Title: Proteins in extracellular matrix deposited by cultured human dermal fibroblasts (scrambled shRNA, vehicle control) (1 to 233 of 1399)

Human dermal fibroblasts were grown to lay down their own extracellular matrix, which was then purified, separated by gel electrophoresis and analysed by label-free mass spectrometry. The cells carried a doxycycline-inducible control (scrambled) shRNA and received only the DMSO vehicle. All cultures were treated with sorbitol, a hyperosmotic stress that induces the secreted serine protease-like protein PRSS35.

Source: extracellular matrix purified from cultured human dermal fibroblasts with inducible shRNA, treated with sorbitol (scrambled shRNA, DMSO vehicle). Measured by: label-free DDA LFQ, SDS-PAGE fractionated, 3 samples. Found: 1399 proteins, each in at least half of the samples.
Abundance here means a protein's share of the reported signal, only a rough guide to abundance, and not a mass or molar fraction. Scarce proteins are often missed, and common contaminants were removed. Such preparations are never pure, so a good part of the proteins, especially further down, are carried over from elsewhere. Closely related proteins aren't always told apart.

1. ACTG1 (Actin, cytoplasmic 2)	130000 ppm, usual location: cytoplasm and cytoskeleton
2. FN1 (Fibronectin)	110000 ppm, usual location: secreted and extracellular space
3. VIM (Vimentin)	67000 ppm, usual location: cytoplasm and cytoskeleton
4. COL6A3 (Collagen alpha-3(VI) chain)	41000 ppm, usual location: secreted and extracellular space
5. H3C15/H3-4/H3-3A/… (Histone H3.2)	26000 ppm, usual location: nucleus and chromosome
6. MYH9 (Myosin-9)	22000 ppm, usual location: cytoplasm and cytoskeleton
7. H4C1 (Histone H4)	20000 ppm, usual location: nucleus and chromosome
8. THY1 (Thy-1 membrane glycoprotein)	18000 ppm, usual location: cell membrane
9. ANPEP (Aminopeptidase N)	16000 ppm, usual location: cell membrane
10. COL6A1 (Collagen alpha-1(VI) chain)	15000 ppm, usual location: secreted and extracellular space
11. H2AC14/H2AC12/H2AJ/… (Histone H2A type 1-J)	12000 ppm, usual location: nucleus and chromosome
12. TNC (Tenascin)	11000 ppm, usual location: secreted and extracellular space
13. HNRNPC (Heterogeneous nuclear ribonucleoproteins C1/C2)	9900 ppm, usual location: nucleus
14. CAVIN1 (Caveolae-associated protein 1)	9700 ppm, usual location: membrane and caveola
15. MT-CO2 (Cytochrome c oxidase subunit 2)	8900 ppm, usual location: mitochondrion
16. UBB/UBC/UBA52/… (Polyubiquitin-B)	8500 ppm, usual location: cytoplasm and nucleus
17. NT5E (5'-nucleotidase)	8300 ppm, usual location: cell membrane
18. VDAC1 (Non-selective voltage-gated ion channel VDAC1)	8200 ppm, usual location: mitochondrion and cell membrane
19. COL6A2 (Collagen alpha-2(VI) chain)	7800 ppm, usual location: secreted and extracellular space
20. MYADM (Myeloid-associated differentiation marker)	7500 ppm, usual location: membrane
21. TGFBI (Transforming growth factor-beta-induced protein ig-h3)	7100 ppm, usual location: secreted and extracellular space
22. SLC25A6 (ADP/ATP translocase 3)	6300 ppm, usual location: mitochondrion and membrane
23. CAV1 (Caveolin-1)	6200 ppm, usual location: Golgi and cell membrane
24. MOXD1 (DBH-like monooxygenase protein 1)	5800 ppm, usual location: endoplasmic reticulum
25. FBLN2 (Fibulin-2)	5600 ppm, usual location: secreted and extracellular space
26. SLC25A5 (ADP/ATP translocase 2)	5200 ppm, usual location: mitochondrion and membrane
27. HSPG2 (Basement membrane-specific heparan sulfate proteoglycan core protein)	4700 ppm, usual location: secreted and extracellular space
28. ATP5F1A (ATP synthase F(1) complex subunit alpha, mitochondrial)	4400 ppm, usual location: mitochondrion and cell membrane
29. CD59 (CD59 glycoprotein)	4300 ppm, usual location: cell membrane and secreted
30. HTRA1 (Serine protease HTRA1)	4200 ppm, usual location: cell membrane and secreted
31. SLC25A3 (Solute carrier family 25 member 3)	4200 ppm, usual location: mitochondrion
32. GNAI2 (Guanine nucleotide-binding protein G(i) subunit alpha-2)	4000 ppm, usual location: cytoplasm and cytoskeleton
33. GNB2 (Guanine nucleotide-binding protein G(I)/G(S)/G(T) subunit beta-2)	4000 ppm, usual location: cytoplasm and perinuclear region
34. ATP5F1B (ATP synthase F(1) complex subunit beta, mitochondrial)	3900 ppm, usual location: mitochondrion
35. MYL12A (Myosin regulatory light chain 12A)	3800 ppm
36. VDAC3 (Non-selective voltage-gated ion channel VDAC3)	3600 ppm, usual location: mitochondrion and membrane
37. EMILIN1 (EMILIN-1)	3400 ppm, usual location: secreted and extracellular space
38. TUBA1A/TUBA3E (Tubulin alpha-1A chain)	3200 ppm, usual location: cytoplasm and cytoskeleton
39. MYH14 (Myosin-14)	3200 ppm
40. RPS7 (Small ribosomal subunit protein eS7)	3100 ppm, usual location: cytoplasm and cytoskeleton
41. FLNC (Filamin-C)	3100 ppm, usual location: cytoplasm and membrane
42. PHB1 (Prohibitin 1)	3000 ppm, usual location: mitochondrion and nucleus
43. CD109 (CD109 antigen)	2700 ppm, usual location: cell membrane
44. DPYSL3 (Dihydropyrimidinase-related protein 3)	2600 ppm, usual location: cytoplasm and cell projection
45. LMNA (Prelamin-A/C)	2600 ppm, usual location: nucleus and nucleoplasm
46. CALM1 (Calmodulin)	2600 ppm
47. LGALS1 (Galectin-1)	2600 ppm, usual location: secreted and extracellular space
48. RPL31 (Large ribosomal subunit protein eL31)	2600 ppm, usual location: cytoplasm
49. VDAC2 (Non-selective voltage-gated ion channel VDAC2)	2500 ppm, usual location: mitochondrion and membrane
50. H2BC19P/H2BC20P (Putative histone H2B type 2-D)	2500 ppm, usual location: nucleus and chromosome
51. RPS16 (Small ribosomal subunit protein uS9)	2400 ppm, usual location: cytoplasm and nucleus
52. CKAP4 (Cytoskeleton-associated protein 4)	2400 ppm, usual location: endoplasmic reticulum and cell membrane
53. EEF1A1/EEF1A1P5/EEF1A2 (Elongation factor 1-alpha 1)	2400 ppm, usual location: cytoplasm and nucleus
54. PHB2 (Prohibitin-2)	2300 ppm, usual location: mitochondrion and cytoplasm
55. MYH10 (Myosin-10)	2200 ppm, usual location: cell projection and lamellipodium
56. RBMX (RNA-binding motif protein, X chromosome)	2200 ppm, usual location: nucleus
57. CYB5R3 (NADH-cytochrome b5 reductase 3)	2100 ppm, usual location: endoplasmic reticulum and mitochondrion
58. STOM (Stomatin)	2100 ppm, usual location: cell membrane and cytoplasm
59. COL1A2 (Collagen alpha-2(I) chain)	2100 ppm, usual location: secreted and extracellular space
60. PLEC (Plectin)	2000 ppm, usual location: cytoplasm and cytoskeleton
61. HNRNPU (Heterogeneous nuclear ribonucleoprotein U)	1900 ppm, usual location: nucleus and chromosome
62. RAP1B/RAP1BL (Ras-related protein Rap-1b)	1800 ppm, usual location: cell membrane and cytoplasm
63. RAB7A (Ras-related protein Rab-7a)	1700 ppm, usual location: cytoplasmic vesicle and phagosome membrane
64. CSE1L (Exportin-2)	1700 ppm, usual location: cytoplasm and nucleus
65. RPN2 (Dolichyl-diphosphooligosaccharide--protein glycosyltransferase subunit 2)	1700 ppm, usual location: endoplasmic reticulum
66. RPL23 (Large ribosomal subunit protein uL14)	1700 ppm, usual location: cytoplasm
67. HSPA5 (Endoplasmic reticulum chaperone BiP)	1700 ppm, usual location: endoplasmic reticulum and melanosome
68. GDF15 (Growth/differentiation factor 15)	1700 ppm, usual location: secreted
69. COL4A2 (Collagen alpha-2(IV) chain)	1600 ppm, usual location: secreted and extracellular space
70. MYL6 (Myosin light polypeptide 6)	1600 ppm
71. TMEM43 (Transmembrane protein 43)	1600 ppm, usual location: endoplasmic reticulum and nucleus
72. RALY (RNA-binding protein Raly)	1600 ppm, usual location: nucleus
73. RPS13 (Small ribosomal subunit protein uS15)	1600 ppm, usual location: cytoplasm and nucleus
74. EMILIN2 (EMILIN-2)	1500 ppm, usual location: secreted and extracellular space
75. RPN1 (Dolichyl-diphosphooligosaccharide--protein glycosyltransferase subunit 1)	1500 ppm, usual location: endoplasmic reticulum and melanosome
76. RPS14 (Small ribosomal subunit protein uS11)	1500 ppm, usual location: cytoplasm and nucleus
77. MACROH2A1 (Core histone macro-H2A.1)	1500 ppm, usual location: nucleus and chromosome
78. RAB1A (Ras-related protein Rab-1A)	1500 ppm, usual location: Golgi and endoplasmic reticulum
79. FLOT1 (Flotillin-1)	1500 ppm, usual location: cell membrane and endosome
80. MYO1C (Unconventional myosin-Ic)	1400 ppm, usual location: cytoplasm and nucleus
81. CD44 (CD44 antigen)	1400 ppm, usual location: cell membrane and cell projection
82. IMMT (MICOS complex subunit MIC60)	1400 ppm, usual location: mitochondrion
83. H1-3 (Histone H1.3)	1400 ppm, usual location: nucleus and chromosome
84. MYO1B (Unconventional myosin-Ib)	1400 ppm
85. RPS18 (Small ribosomal subunit protein uS13)	1400 ppm, usual location: cytoplasm
86. CAVIN3 (Caveolae-associated protein 3)	1300 ppm, usual location: cytoplasm and membrane
87. RPS23 (Small ribosomal subunit protein uS12)	1300 ppm, usual location: cytoplasm and cytosol
88. RAC1/RAC3 (Ras-related C3 botulinum toxin substrate 1)	1300 ppm, usual location: cell membrane and melanosome
89. RPL9 (Large ribosomal subunit protein uL6)	1300 ppm, usual location: cytoplasm
90. MBOAT7 (Membrane-bound acylglycerophosphatidylinositol O-acyltransferase MBOAT7)	1300 ppm, usual location: endoplasmic reticulum
91. SLC25A1 (Tricarboxylate transport protein, mitochondrial)	1300 ppm, usual location: mitochondrion
92. ERLIN2 (Erlin-2)	1300 ppm, usual location: endoplasmic reticulum
93. RPS4X (Small ribosomal subunit protein eS4, X isoform)	1300 ppm, usual location: cytoplasm and nucleus
94. COX4I1 (Cytochrome c oxidase subunit 4 isoform 1, mitochondrial)	1200 ppm, usual location: mitochondrion
95. MX1 (Interferon-induced GTP-binding protein Mx1)	1200 ppm, usual location: cytoplasm and endoplasmic reticulum
96. B2M (Beta-2-microglobulin)	1200 ppm, usual location: secreted and cell surface
97. RRAS (Ras-related protein R-Ras)	1200 ppm, usual location: cell membrane
98. HSPB1 (Heat shock protein beta-1)	1200 ppm, usual location: cytoplasm and nucleus
99. H2AZ2/H2AZ1 (Histone H2A.V)	1200 ppm, usual location: nucleus and chromosome
100. IFITM3/IFITM1 (Interferon-induced transmembrane protein 3)	1100 ppm, usual location: cell membrane and late endosome membrane
101. FLNA (Filamin-A)	1100 ppm, usual location: cytoplasm and cell cortex
102. RALA (Ras-related protein Ral-A)	1100 ppm, usual location: cell membrane and cleavage furrow
103. H1-5 (Histone H1.5)	1100 ppm, usual location: nucleus and chromosome
104. KDELR2 (ER lumen protein-retaining receptor 2)	1100 ppm, usual location: endoplasmic reticulum and Golgi
105. COX5B (Cytochrome c oxidase subunit 5B, mitochondrial)	1100 ppm, usual location: mitochondrion
106. HSPA8 (Heat shock cognate 71 kDa protein)	1100 ppm, usual location: cytoplasm and melanosome
107. CCN1 (CCN family member 1)	1000 ppm, usual location: secreted
108. RECK (Reversion-inducing cysteine-rich protein with Kazal motifs)	1000 ppm, usual location: cell membrane
109. TIMP3 (Metalloproteinase inhibitor 3)	1000 ppm, usual location: secreted and extracellular space
110. HLA-A (HLA class I histocompatibility antigen, A alpha chain)	1000 ppm, usual location: cell membrane and endoplasmic reticulum
111. ITGB1 (Integrin beta-1)	1000 ppm, usual location: cell membrane and cell projection
112. NDUFS3 (NADH dehydrogenase [ubiquinone] iron-sulfur protein 3, mitochondrial)	1000 ppm, usual location: mitochondrion
113. HSPA9 (Stress-70 protein, mitochondrial)	1000 ppm, usual location: mitochondrion and nucleus
114. SERPINE1 (Plasminogen activator inhibitor 1)	970 ppm, usual location: secreted
115. MME (Neprilysin)	950 ppm, usual location: cell membrane
116. TUBB4B (Tubulin beta-4B chain)	940 ppm, usual location: cytoplasm and cytoskeleton
117. RPS24 (Small ribosomal subunit protein eS24)	930 ppm, usual location: cytoplasm and nucleus
118. TMED10 (Transmembrane emp24 domain-containing protein 10)	930 ppm, usual location: endoplasmic reticulum and Golgi
119. CYBRD1 (Plasma membrane ascorbate-dependent reductase CYBRD1)	920 ppm, usual location: cell membrane and apical cell membrane
120. THSD4 (Thrombospondin type-1 domain-containing protein 4)	920 ppm, usual location: secreted and extracellular space
121. THBS1 (Thrombospondin-1)	920 ppm, usual location: secreted and cell surface
122. DHCR7 (7-dehydrocholesterol reductase)	920 ppm, usual location: endoplasmic reticulum
123. PRSS23 (Serine protease 23)	910 ppm, usual location: secreted
124. ATP5F1C (ATP synthase F(1) complex subunit gamma, mitochondrial)	910 ppm, usual location: mitochondrion
125. PLPP3 (Phospholipid phosphatase 3)	900 ppm, usual location: cell membrane and basolateral cell membrane
126. RPS19 (Small ribosomal subunit protein eS19)	890 ppm, usual location: cytoplasm and nucleus
127. SQSTM1 (Sequestosome-1)	880 ppm, usual location: cytoplasmic vesicle and autophagosome
128. RAB1B (Ras-related protein Rab-1B)	880 ppm, usual location: cytoplasm and membrane
129. VCAN (Versican core protein)	880 ppm, usual location: secreted and extracellular space
130. FBN1 (Fibrillin-1)	880 ppm, usual location: secreted and extracellular space
131. CANX (Calnexin)	870 ppm, usual location: endoplasmic reticulum and mitochondrion
132. CAV2 (Caveolin-2)	870 ppm, usual location: nucleus and cytoplasm
133. RPS11 (Small ribosomal subunit protein uS17)	870 ppm, usual location: cytoplasm and nucleus
134. MTCH2 (Mitochondrial carrier homolog 2)	850 ppm, usual location: mitochondrion
135. RPL38 (Large ribosomal subunit protein eL38)	850 ppm, usual location: cytoplasm
136. YWHAE (14-3-3 protein epsilon)	840 ppm, usual location: nucleus and cytoplasm
137. GNA11 (Guanine nucleotide-binding protein subunit alpha-11)	830 ppm, usual location: cell membrane and cytoplasm
138. RPS25 (Small ribosomal subunit protein eS25)	830 ppm, usual location: cytoplasm
139. SLC16A3 (Monocarboxylate transporter 4)	830 ppm, usual location: cell membrane and basolateral cell membrane
140. WNT5B (Protein Wnt-5b)	830 ppm, usual location: secreted and extracellular space
141. PPIA (Peptidyl-prolyl cis-trans isomerase A)	830 ppm, usual location: cytoplasm and secreted
142. UQCRC2 (Cytochrome b-c1 complex subunit 2, mitochondrial)	810 ppm, usual location: mitochondrion
143. H1-0 (Histone H1.0)	810 ppm, usual location: nucleus and chromosome
144. SSR4 (Translocon-associated protein subunit delta)	800 ppm, usual location: endoplasmic reticulum
145. ARF1/ARF3 (ADP-ribosylation factor 1)	800 ppm, usual location: Golgi and synapse
146. NNT (NAD(P) transhydrogenase, mitochondrial)	800 ppm, usual location: mitochondrion
147. GNG12 (Guanine nucleotide-binding protein G(I)/G(S)/G(O) subunit gamma-12)	790 ppm, usual location: cell membrane
148. DDX39B (Spliceosome RNA helicase DDX39B)	790 ppm, usual location: nucleus and cytoplasm
149. RPS3 (Small ribosomal subunit protein uS3)	780 ppm, usual location: cytoplasm and nucleus
150. LMNB1 (Lamin-B1)	780 ppm, usual location: nucleus
151. UQCRFS1/UQCRFS1P1 (Cytochrome b-c1 complex subunit Rieske, mitochondrial)	750 ppm, usual location: mitochondrion
152. FLOT2 (Flotillin-2)	750 ppm, usual location: cell membrane and membrane
153. DLAT (Dihydrolipoyllysine-residue acetyltransferase component of pyruvate dehydrogenase complex, mitochondrial)	750 ppm, usual location: mitochondrion
154. PGRMC1 (Membrane-associated progesterone receptor component 1)	740 ppm, usual location: microsome membrane and smooth endoplasmic reticulum membrane
155. CD63 (CD63 antigen)	740 ppm, usual location: cell membrane and lysosome
156. MYO1D (Unconventional myosin-Id)	730 ppm, usual location: cytoplasm and perikaryon
157. LGALS9 (Galectin-9)	730 ppm, usual location: cytoplasm and nucleus
158. RRBP1 (Ribosome-binding protein 1)	730 ppm, usual location: endoplasmic reticulum
159. DDOST (Dolichyl-diphosphooligosaccharide--protein glycosyltransferase 48 kDa subunit)	710 ppm, usual location: endoplasmic reticulum
160. TGM2 (Protein-glutamine gamma-glutamyltransferase 2)	710 ppm, usual location: cytoplasm and cytosol
161. TUBB (Tubulin beta chain)	710 ppm, usual location: cytoplasm and cytoskeleton
162. TOR1AIP1 (Torsin-1A-interacting protein 1)	710 ppm, usual location: nucleus
163. CAPZA1 (F-actin-capping protein subunit alpha-1)	700 ppm, usual location: cytoplasm and cytoskeleton
164. HNRNPM (Heterogeneous nuclear ribonucleoprotein M)	690 ppm, usual location: nucleus and nucleolus
165. ELN (Elastin)	690 ppm, usual location: secreted and extracellular space
166. NUMA1 (Nuclear mitotic apparatus protein 1)	690 ppm, usual location: nucleus and nucleoplasm
167. ATAD3A (ATPase family AAA domain-containing protein 3A)	690 ppm, usual location: mitochondrion
168. NDUFB9 (NADH dehydrogenase [ubiquinone] 1 beta subcomplex subunit 9)	690 ppm, usual location: mitochondrion
169. MXRA5 (Matrix-remodeling-associated protein 5)	680 ppm, usual location: secreted
170. NDUFS1 (NADH-ubiquinone oxidoreductase 75 kDa subunit, mitochondrial)	680 ppm, usual location: mitochondrion
171. SEMA7A (Semaphorin-7A)	670 ppm, usual location: cell membrane
172. PKM (Pyruvate kinase PKM)	660 ppm, usual location: cytoplasm and nucleus
173. MT-ND4 (NADH-ubiquinone oxidoreductase chain 4)	660 ppm, usual location: mitochondrion
174. RPS26/RPS26P11 (Small ribosomal subunit protein eS26)	630 ppm, usual location: cytoplasm and cytosol
175. HSPD1 (60 kDa heat shock protein, mitochondrial)	630 ppm, usual location: mitochondrion
176. PDHB (Pyruvate dehydrogenase E1 component subunit beta, mitochondrial)	630 ppm, usual location: mitochondrion
177. RALB (Ras-related protein Ral-B)	620 ppm, usual location: cell membrane and midbody
178. RPL35 (Large ribosomal subunit protein uL29)	610 ppm, usual location: cytoplasm
179. NDUFB10 (NADH dehydrogenase [ubiquinone] 1 beta subcomplex subunit 10)	610 ppm, usual location: mitochondrion
180. ADAMTSL4 (ADAMTS-like protein 4)	610 ppm, usual location: secreted and extracellular space
181. RAB5C (Ras-related protein Rab-5C)	610 ppm, usual location: cell membrane and early endosome membrane
182. NDUFV2 (NADH dehydrogenase [ubiquinone] flavoprotein 2, mitochondrial)	600 ppm, usual location: mitochondrion
183. SLC35B2 (Adenosine 3'-phospho 5'-phosphosulfate transporter 1)	600 ppm, usual location: Golgi
184. MT-CO1 (Cytochrome c oxidase subunit 1)	600 ppm, usual location: mitochondrion
185. RPS17 (Small ribosomal subunit protein eS17)	590 ppm, usual location: cytoplasm and nucleus
186. MX2 (Interferon-induced GTP-binding protein Mx2)	590 ppm, usual location: cytoplasm and nucleus
187. SFXN3 (Sideroflexin-3)	590 ppm, usual location: mitochondrion
188. RPS15A (Small ribosomal subunit protein uS8)	590 ppm, usual location: cytoplasm and nucleus
189. GAPDH (Glyceraldehyde-3-phosphate dehydrogenase)	580 ppm, usual location: cytoplasm and cytosol
190. UQCRC1 (Cytochrome b-c1 complex subunit 1, mitochondrial)	580 ppm, usual location: mitochondrion
191. ATP1A1 (Sodium/potassium-transporting ATPase subunit alpha-1)	580 ppm, usual location: cell membrane and basolateral cell membrane
192. SSR1 (Translocon-associated protein subunit alpha)	570 ppm, usual location: endoplasmic reticulum
193. SLC25A11 (Mitochondrial 2-oxoglutarate/malate carrier protein)	570 ppm, usual location: mitochondrion
194. ATP5PO (ATP synthase peripheral stalk subunit OSCP, mitochondrial)	560 ppm, usual location: mitochondrion
195. CFL1 (Cofilin-1)	560 ppm, usual location: nucleus and cytoplasm
196. CLTC (Clathrin heavy chain 1)	560 ppm, usual location: cytoplasmic vesicle membrane and membrane
197. ARF4 (ADP-ribosylation factor 4)	560 ppm, usual location: Golgi and membrane
198. MGST3 (Glutathione S-transferase 3, mitochondrial)	550 ppm, usual location: mitochondrion
199. RP2 (Protein XRP2)	550 ppm, usual location: cell membrane and cell projection
200. GPC1 (Glypican-1)	540 ppm, usual location: cell membrane and endosome
201. ATP1B3 (Sodium/potassium-transporting ATPase subunit beta-3)	540 ppm, usual location: apical cell membrane and basolateral cell membrane
202. HP1BP3 (Heterochromatin protein 1-binding protein 3)	540 ppm, usual location: nucleus and chromosome
203. PGK1 (Phosphoglycerate kinase 1)	530 ppm, usual location: cytoplasm and cytosol
204. FARP1 (FERM, ARHGEF and pleckstrin domain-containing protein 1)	530 ppm, usual location: cell membrane and synapse
205. HNRNPA2B1 (Heterogeneous nuclear ribonucleoproteins A2/B1)	530 ppm, usual location: nucleus and nucleoplasm
206. HM13 (Signal peptide peptidase)	520 ppm, usual location: endoplasmic reticulum and membrane
207. ANXA5 (Annexin A5)	520 ppm
208. GNAI3 (Guanine nucleotide-binding protein G(i) subunit alpha-3)	520 ppm, usual location: cytoplasm and cell membrane
209. SLC25A24 (Mitochondrial adenyl nucleotide antiporter SLC25A24)	510 ppm, usual location: mitochondrion
210. RPS3A (Small ribosomal subunit protein eS1)	510 ppm, usual location: cytoplasm and nucleus
211. CHCHD3 (MICOS complex subunit MIC19)	500 ppm, usual location: mitochondrion and cytoplasm
212. POSTN (Periostin)	500 ppm, usual location: Golgi and secreted
213. RAB2A (Ras-related protein Rab-2A)	500 ppm, usual location: endoplasmic reticulum and melanosome
214. MTCH1 (Mitochondrial carrier homolog 1)	490 ppm, usual location: mitochondrion
215. TMEM14C (Transmembrane protein 14C)	490 ppm, usual location: mitochondrion
216. H2AC21 (Histone H2A type 2-B)	490 ppm, usual location: nucleus and chromosome
217. ATP5PB (ATP synthase peripheral stalk subunit b, mitochondrial)	490 ppm, usual location: mitochondrion
218. ATP5MG (ATP synthase F(0) complex subunit g, mitochondrial)	480 ppm, usual location: mitochondrion
219. TMED9 (Transmembrane emp24 domain-containing protein 9)	480 ppm, usual location: endoplasmic reticulum and Golgi
220. ARPC4 (Actin-related protein 2/3 complex subunit 4)	480 ppm, usual location: cytoplasm and cytoskeleton
221. RAB14 (Ras-related protein Rab-14)	480 ppm, usual location: recycling endosome and early endosome membrane
222. TOMM22 (Mitochondrial import receptor subunit TOM22 homolog)	480 ppm, usual location: mitochondrion
223. RPL12 (Large ribosomal subunit protein uL11)	480 ppm, usual location: cytoplasm
224. ATP2B4 (Plasma membrane calcium-transporting ATPase 4)	480 ppm, usual location: cell membrane and cell projection
225. LMNB2 (Lamin-B2)	470 ppm, usual location: nucleus
226. PFN1 (Profilin-1)	470 ppm, usual location: cytoplasm and cytoskeleton
227. MGST1 (Microsomal glutathione S-transferase 1)	470 ppm, usual location: endoplasmic reticulum and mitochondrion
228. F13A1 (Coagulation factor XIII A chain)	470 ppm, usual location: cytoplasm and secreted
229. COL18A1 (Collagen alpha-1(XVIII) chain)	470 ppm, usual location: secreted and extracellular space
230. LIMA1 (LIM domain and actin-binding protein 1)	470 ppm, usual location: cytoplasm and cell junction
231. PES1 (Pescadillo homolog)	470 ppm, usual location: nucleus and nucleolus
232. SEC22B (Vesicle-trafficking protein SEC22b)	460 ppm, usual location: endoplasmic reticulum and Golgi
233. RPL23A (Large ribosomal subunit protein uL23)	460 ppm, usual location: cytoplasm and nucleus

Fibronectin, the three collagen VI chains, tenascin and TGFBI rank near the top, as expected for a fibroblast matrix. Abundant actin, vimentin, histones and mitochondrial carriers such as VDAC1 and ADP/ATP translocases show that cellular remnants remain in the purified matrix, so the preparation is not limited to secreted proteins.